# CDKN1B – Uncharacterized protein in Cavia porcellus

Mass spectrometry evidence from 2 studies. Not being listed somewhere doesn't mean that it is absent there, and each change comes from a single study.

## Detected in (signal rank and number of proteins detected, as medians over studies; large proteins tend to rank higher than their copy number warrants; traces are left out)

retina	#2000 of 6600 (1 study)
choroid	#2800 of 6700 (1 study)
sclera	#3600 of 6100 (1 study)

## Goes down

left ventricle free wall of guinea pig hearts | aortic constriction plus isoproterenol heart failure vs sham control | 1.4-fold (n=4)

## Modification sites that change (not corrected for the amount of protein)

S178 phosphorylation (XP_003470462.1): left ventricle free wall of guinea pig hearts | aortic constriction plus isoproterenol heart failure vs sham control | 1.5-fold higher (n=4)